# Bos taurus ELMO1, Engulfment and cell motility 1

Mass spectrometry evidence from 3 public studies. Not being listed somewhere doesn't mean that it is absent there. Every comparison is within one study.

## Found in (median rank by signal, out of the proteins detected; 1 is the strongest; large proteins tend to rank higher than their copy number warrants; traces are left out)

• kidney [#1500 of 5200 (1 study)]
• arcuate nucleus [#1700 of 4300 (1 study)]
• submandibular gland [#2000 of 3100 (1 study)]